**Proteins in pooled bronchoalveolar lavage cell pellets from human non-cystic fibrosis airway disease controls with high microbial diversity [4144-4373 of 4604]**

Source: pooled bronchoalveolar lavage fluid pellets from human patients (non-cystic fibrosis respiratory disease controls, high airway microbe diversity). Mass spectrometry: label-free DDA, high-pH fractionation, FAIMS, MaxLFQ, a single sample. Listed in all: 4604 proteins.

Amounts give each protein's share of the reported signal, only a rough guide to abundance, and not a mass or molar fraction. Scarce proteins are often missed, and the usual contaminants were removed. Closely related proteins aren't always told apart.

TBC1 domain family member 10A (TBC1D10A): 9.5 ppm; Protein mago nashi homolog (MAGOH): 9.5 ppm; Mitochondrial antiviral-signaling protein (MAVS): 9.5 ppm; Immunoglobulin kappa variable 2D-29 (IGKV2D-29): 9.5 ppm; Thymosin beta-4 (TMSB4X): 9.5 ppm; Conserved oligomeric Golgi complex subunit 4 (COG4): 9.5 ppm; Leukocyte immunoglobulin-like receptor subfamily B member 1 (LILRB1): 9.5 ppm; Probable ATP-dependent RNA helicase DDX41 (DDX41): 9.4 ppm; E3 ubiquitin-protein ligase TRIM33 (TRIM33): 9.4 ppm.
Armadillo repeat-containing protein 2 (ARMC2): 9.4 ppm; Immunoglobulin kappa variable 3D-20 (IGKV3D-20): 9.4 ppm; V-type proton ATPase subunit F (ATP6V1F): 9.4 ppm; Kinesin-like protein KIF16B (KIF16B): 9.4 ppm; ADP-ribose glycohydrolase MACROD1 (MACROD1): 9.4 ppm; Zinc finger FYVE domain-containing protein 16 (ZFYVE16): 9.4 ppm; Unconventional myosin-Vb (MYO5B): 9.4 ppm; Protein phosphatase PTC7 homolog (PPTC7): 9.3 ppm; Uncharacterized protein CXorf38 (CXorf38): 9.3 ppm.
Histone deacetylase 7 (HDAC7): 9.3 ppm; Peroxisomal membrane protein PEX16 (PEX16): 9.3 ppm; 1-phosphatidylinositol 4,5-bisphosphate phosphodiesterase delta-1 (PLCD1): 9.3 ppm; Pterin-4-alpha-carbinolamine dehydratase 2 (PCBD2): 9.3 ppm; DNA repair protein XRCC1 (XRCC1): 9.3 ppm; Spectrin beta chain, non-erythrocytic 1 (SPTBN1): 9.3 ppm; Indoleamine 2,3-dioxygenase 1 (IDO1): 9.3 ppm; Carboxy-terminal domain RNA polymerase II polypeptide A small phosphatase 1 (CTDSP1): 9.2 ppm; Protein PRRC1 (PRRC1): 9.2 ppm.
Small ribosomal subunit protein uS5m (MRPS5): 9.2 ppm; Serine/threonine-protein kinase MARK2 (MARK2): 9.2 ppm; Nucleolar complex protein 2 homolog (NOC2L): 9.2 ppm; Tyrosine-protein kinase Fer (FER): 9.2 ppm; Putative GTP-binding protein 6 (GTPBP6): 9.2 ppm; PALM2-AKAP2 fusion protein (PALM2AKAP2): 9.2 ppm; STE20-related kinase adapter protein alpha (STRADA): 9.2 ppm; Exocyst complex component 6B (EXOC6B): 9.2 ppm; Adenylyl cyclase-associated protein 2 (CAP2): 9.2 ppm.
Serine/threonine-protein phosphatase 2B catalytic subunit beta isoform (PPP3CB): 9.1 ppm; Metal transporter CNNM3 (CNNM3): 9.1 ppm; Eukaryotic translation initiation factor 4 gamma 3 (EIF4G3): 9.1 ppm; SRSF protein kinase 2 (SRPK2): 9.1 ppm; Zinc finger protein 511 (ZNF511): 9.1 ppm; pre-rRNA 2'-O-ribose RNA methyltransferase FTSJ3 (FTSJ3): 9.1 ppm; Septin-8 (SEPTIN8): 9.1 ppm; Transforming growth factor-beta receptor-associated protein 1 (TGFBRAP1): 9.1 ppm; Rho guanine nucleotide exchange factor 12 (ARHGEF12): 9.1 ppm.
Uracil phosphoribosyltransferase homolog (UPRT): 9 ppm; Hydroxymethylglutaryl-CoA synthase, cytoplasmic (HMGCS1): 9 ppm; Ras-associated and pleckstrin homology domains-containing protein 1 (RAPH1): 9 ppm; CUGBP Elav-like family member 2 (CELF2): 9 ppm; B-cell receptor-associated protein 29 (BCAP29): 9 ppm; mRNA export factor RAE1 (RAE1): 9 ppm; Serine/threonine-protein kinase PAK 4 (PAK4): 9 ppm; Proline-, glutamic acid- and leucine-rich protein 1 (PELP1): 8.9 ppm; Arginyl-tRNA--protein transferase 1 (ATE1): 8.9 ppm.
Leucine--tRNA ligase, mitochondrial (LARS2): 8.9 ppm; Methionine synthase (MTR): 8.9 ppm; Tapasin-related protein (TAPBPL): 8.9 ppm; Inactive tyrosine-protein kinase 7 (PTK7): 8.9 ppm; Transmembrane channel-like protein 6 (TMC6): 8.9 ppm; N-acetylglucosamine-1-phosphotransferase subunit gamma (GNPTG): 8.9 ppm; E3 ubiquitin-protein ligase BRE1A (RNF20): 8.9 ppm; Dephospho-CoA kinase domain-containing protein (DCAKD): 8.9 ppm; Aquaporin-1 (AQP1): 8.9 ppm.
Sodium-dependent phosphate transporter 2 (SLC20A2): 8.9 ppm; Ribosome biogenesis protein BOP1 (BOP1): 8.9 ppm; O-phosphoseryl-tRNA(Sec) selenium transferase (SEPSECS): 8.9 ppm; Aquaporin-5 (AQP5): 8.8 ppm; Immediate early response 3-interacting protein 1 (IER3IP1): 8.8 ppm; MYCBP-associated protein (MYCBPAP): 8.8 ppm; tRNA (uracil-5-)-methyltransferase homolog A (TRMT2A): 8.8 ppm; Nucleoside diphosphate kinase 3 (NME3): 8.8 ppm; Neudesin (NENF): 8.8 ppm.
Large ribosomal subunit protein mL49 (MRPL49): 8.8 ppm; Serine/threonine-protein phosphatase 2A 55 kDa regulatory subunit B delta isoform (PPP2R2D): 8.8 ppm; Ankyrin repeat domain-containing protein SOWAHC (SOWAHC): 8.8 ppm; Dynein axonemal assembly factor 6 (DNAAF6): 8.8 ppm; Arfaptin-2 (ARFIP2): 8.8 ppm; Elongin-B (ELOB): 8.8 ppm; [Pyruvate dehydrogenase (acetyl-transferring)] kinase isozyme 1, mitochondrial (PDK1): 8.8 ppm; Phosphatidylinositol-glycan-specific phospholipase D (GPLD1): 8.7 ppm; E3 ubiquitin-protein ligase MIB2 (MIB2): 8.7 ppm.
Prostaglandin F2 receptor negative regulator (PTGFRN): 8.7 ppm; FAS-associated factor 1 (FAF1): 8.7 ppm; Ankyrin repeat domain-containing protein 13D (ANKRD13D): 8.7 ppm; Myosin phosphatase Rho-interacting protein (MPRIP): 8.7 ppm; Inactive phospholipase C-like protein 2 (PLCL2): 8.7 ppm; CMRF35-like molecule 8 (CD300A): 8.6 ppm; Calponin-3 (CNN3): 8.6 ppm; Protein unc-93 homolog B1 (UNC93B1): 8.6 ppm; CLIP-associating protein 1 (CLASP1): 8.6 ppm.
Ubiquitin carboxyl-terminal hydrolase 16 (USP16): 8.6 ppm; E3 ubiquitin-protein ligase ARIH1 (ARIH1): 8.6 ppm; UDP-N-acetylhexosamine pyrophosphorylase (UAP1): 8.6 ppm; Probable arginine--tRNA ligase, mitochondrial (RARS2): 8.6 ppm; Large ribosomal subunit protein uL15m (MRPL15): 8.6 ppm; E3 ubiquitin-protein ligase ARIH2 (ARIH2): 8.5 ppm; Dynein regulatory complex subunit 5 (TCTE1): 8.5 ppm; RNA polymerase II-associated factor 1 homolog (PAF1): 8.5 ppm; Phosphatidylinositol-3,5-bisphosphate 3-phosphatase MTMR6 (MTMR6): 8.5 ppm.
Sodium/calcium exchanger 1 (SLC8A1): 8.5 ppm; Trafficking protein particle complex subunit 11 (TRAPPC11): 8.5 ppm; Zinc finger SWIM domain-containing protein 8 (ZSWIM8): 8.5 ppm; Protein AAR2 homolog (AAR2): 8.5 ppm; Nuclear factor of activated T-cells, cytoplasmic 1 (NFATC1): 8.4 ppm; Serine/arginine-rich splicing factor 11 (SRSF11): 8.4 ppm; Striatin-4 (STRN4): 8.4 ppm; Divergent protein kinase domain 2A (DIPK2A): 8.4 ppm; Phosphorylase b kinase regulatory subunit beta (PHKB): 8.4 ppm.
Threonine--tRNA ligase, mitochondrial (TARS2): 8.4 ppm; Dynein axonemal intermediate chain 3 (DNAI3): 8.4 ppm; Alpha-1,6-mannosyl-glycoprotein 2-beta-N-acetylglucosaminyltransferase (MGAT2): 8.4 ppm; Nucleoporin NUP188 (NUP188): 8.4 ppm; Heparan sulfate 2-O-sulfotransferase 1 (HS2ST1): 8.4 ppm; Transcobalamin-1 (TCN1): 8.4 ppm; MARCKS-related protein (MARCKSL1): 8.4 ppm; Dynein axonemal assembly factor 1 (DNAAF1): 8.3 ppm; Nuclear factor of activated T-cells, cytoplasmic 2 (NFATC2): 8.3 ppm.
Serine/threonine-protein kinase MRCK gamma (CDC42BPG): 8.3 ppm; Fucose-1-phosphate guanylyltransferase (FPGT): 8.3 ppm; Vitamin K-dependent protein C (PROC): 8.3 ppm; BLOC-1-related complex subunit 5 (BORCS5): 8.3 ppm; Signal recognition particle 19 kDa protein (SRP19): 8.3 ppm; SUN domain-containing protein 1 (SUN1): 8.3 ppm; Zinc finger MYND domain-containing protein 12 (ZMYND12): 8.3 ppm; DNA replication licensing factor MCM5 (MCM5): 8.3 ppm; Zinc finger protein 512 (ZNF512): 8.3 ppm.
EMILIN-2 (EMILIN2): 8.3 ppm; Vacuole membrane protein 1 (VMP1): 8.3 ppm; Aspartate aminotransferase, cytoplasmic (GOT1): 8.2 ppm; InaD-like protein (PATJ): 8.2 ppm; Protein TANC2 (TANC2): 8.2 ppm; Echinoderm microtubule-associated protein-like 1 (EML1): 8.2 ppm; Serine/threonine-protein kinase SIK2 (SIK2): 8.2 ppm; Jupiter microtubule associated homolog 2 (JPT2): 8.2 ppm; G-protein coupled receptor family C group 5 member C (GPRC5C): 8.2 ppm.
Bifunctional methylenetetrahydrofolate dehydrogenase/cyclohydrolase, mitochondrial (MTHFD2): 8.2 ppm; Triple functional domain protein (TRIO): 8.2 ppm; Thioredoxin reductase-like selenoprotein T (SELENOT): 8.2 ppm; DDB1- and CUL4-associated factor 11 (DCAF11): 8.2 ppm; Nephrocystin-1 (NPHP1): 8.2 ppm; Synaptojanin-1 (SYNJ1): 8.2 ppm; Alpha-taxilin (TXLNA): 8.1 ppm; SAM domain-containing protein SAMSN-1 (SAMSN1): 8.1 ppm; Hydroxycarboxylic acid receptor 3 (HCAR3): 8.1 ppm.
Caspase-10 (CASP10): 8.1 ppm; WD repeat-containing protein 11 (WDR11): 8.1 ppm; NEDD4-binding protein 1 (N4BP1): 8.1 ppm; Calcium-independent phospholipase A2-gamma (PNPLA8): 8.1 ppm; Ras-related protein Rab-28 (RAB28): 8.1 ppm; Serine/arginine repetitive matrix protein 2 (SRRM2): 8 ppm; Sterile alpha motif domain-containing protein 9-like (SAMD9L): 8 ppm; NEDD4-like E3 ubiquitin-protein ligase WWP2 (WWP2): 8 ppm; Probable ATP-dependent RNA helicase DDX28 (DDX28): 8 ppm.
Transmembrane protein 160 (TMEM160): 8 ppm; Pre-mRNA-splicing factor SPF27 (BCAS2): 8 ppm; Acyl-CoA dehydrogenase family member 10 (ACAD10): 8 ppm; NudC domain-containing protein 1 (NUDCD1): 8 ppm; Protein GOLM2 (GOLM2): 8 ppm; Cadherin EGF LAG seven-pass G-type receptor 1 (CELSR1): 8 ppm; Sorting nexin-7 (SNX7): 8 ppm; Tyrosine-protein kinase JAK2 (JAK2): 7.9 ppm; Secernin-3 (SCRN3): 7.9 ppm.
Mitochondrial inner membrane m-AAA protease component paraplegin (SPG7): 7.9 ppm; Ubiquitin carboxyl-terminal hydrolase CYLD (CYLD): 7.9 ppm; EVI5-like protein (EVI5L): 7.9 ppm; THO complex subunit 6 (THOC6): 7.9 ppm; Exocyst complex component 6 (EXOC6): 7.9 ppm; Mitochondrial amidoxime-reducing component 1 (MTARC1): 7.9 ppm; Golgi-resident adenosine 3',5'-bisphosphate 3'-phosphatase (BPNT2): 7.9 ppm; Nucleotide exchange factor SIL1 (SIL1): 7.8 ppm; BRCA1-associated protein (BRAP): 7.8 ppm.
Type II inositol 1,4,5-trisphosphate 5-phosphatase (INPP5B): 7.8 ppm; Paired amphipathic helix protein Sin3a (SIN3A): 7.8 ppm; Chromodomain-helicase-DNA-binding protein 1 (CHD1): 7.8 ppm; WW domain-binding protein 2 (WBP2): 7.8 ppm; Ubiquitin conjugation factor E4 A (UBE4A): 7.8 ppm; Isopentenyl-diphosphate Delta-isomerase 1 (IDI1): 7.7 ppm; Uridine-cytidine kinase 1 (UCK1): 7.7 ppm; Acetyl-CoA carboxylase 1 (ACACA): 7.7 ppm; Protein PAT1 homolog 1 (PATL1): 7.7 ppm.
Lactoperoxidase (LPO): 7.7 ppm; Ubiquitin-conjugating enzyme E2 variant 3 (UEVLD): 7.7 ppm; Exportin-4 (XPO4): 7.7 ppm; Transcobalamin-2 (TCN2): 7.7 ppm; Tubulin-specific chaperone A (TBCA): 7.6 ppm; Golgi-associated PDZ and coiled-coil motif-containing protein (GOPC): 7.6 ppm; HIG1 domain family member 2A, mitochondrial (HIGD2A): 7.6 ppm; Peroxisomal ATPase PEX1 (PEX1): 7.6 ppm; Bcl-2-associated transcription factor 1 (BCLAF1): 7.6 ppm.
Spastin (SPAST): 7.6 ppm; Gamma-aminobutyric acid receptor-associated protein (GABARAP): 7.6 ppm; Serine/threonine-protein phosphatase PP1-gamma catalytic subunit (PPP1CC): 7.6 ppm; Chloride channel CLIC-like protein 1 (CLCC1): 7.6 ppm; Serpin B8 (SERPINB8): 7.6 ppm; Pre-mRNA-splicing regulator WTAP (WTAP): 7.6 ppm; Phosphatidylserine decarboxylase proenzyme, mitochondrial (PISD): 7.6 ppm; Ankyrin repeat and KH domain-containing protein 1 (ANKHD1): 7.6 ppm; Cerebral cavernous malformations 2 protein (CCM2): 7.6 ppm.
Superkiller complex protein 2 (SKIC2): 7.5 ppm; IQ motif and SEC7 domain-containing protein 2 (IQSEC2): 7.5 ppm; Complex I assembly factor TIMMDC1, mitochondrial (TIMMDC1): 7.5 ppm; Phosphatidylinositol-3,5-bisphosphate 3-phosphatase MTMR3 (MTMR3): 7.5 ppm; TNFAIP3-interacting protein 2 (TNIP2): 7.5 ppm; Transmembrane protein 201 (TMEM201): 7.5 ppm; Guanine nucleotide exchange protein SMCR8 (SMCR8): 7.5 ppm; Ubiquitin carboxyl-terminal hydrolase MINDY-1 (MINDY1): 7.5 ppm; Laminin subunit gamma-2 (LAMC2): 7.4 ppm.
Immunoglobulin heavy variable 3-43D (IGHV3-43D): 7.4 ppm; Tropomyosin alpha-1 chain (TPM1): 7.4 ppm; Alpha/beta hydrolase domain-containing protein 17B (ABHD17B): 7.4 ppm; Syntaxin-binding protein 5 (STXBP5): 7.4 ppm; Spermatogenesis-associated protein 13 (SPATA13): 7.4 ppm; Reticulon-1 (RTN1): 7.4 ppm; Large ribosomal subunit protein bL21m (MRPL21): 7.4 ppm; Autophagy-related protein 16-1 (ATG16L1): 7.3 ppm; Golgi integral membrane protein 4 (GOLIM4): 7.3 ppm.
Galactose-1-phosphate uridylyltransferase (GALT): 7.3 ppm; Serine hydroxymethyltransferase, cytosolic (SHMT1): 7.3 ppm; Integrin beta-7 (ITGB7): 7.3 ppm; Transducin beta-like protein 2 (TBL2): 7.3 ppm; SH2 domain-containing protein 3C (SH2D3C): 7.3 ppm; Transcription factor PU.1 (SPI1): 7.3 ppm; Programmed cell death protein 5 (PDCD5): 7.3 ppm; Adenylate cyclase type 7 (ADCY7): 7.3 ppm; Leucine-rich repeat-containing protein 51 (LRRC51): 7.3 ppm.
Lysine-specific histone demethylase 1A (KDM1A): 7.3 ppm; Bifunctional heparan sulfate N-deacetylase/N-sulfotransferase 1 (NDST1): 7.3 ppm; Adenylate kinase 4, mitochondrial (AK4): 7.3 ppm; Tumor necrosis factor receptor superfamily member 10C (TNFRSF10C): 7.3 ppm; N-alpha-acetyltransferase 15, NatA auxiliary subunit (NAA15): 7.3 ppm.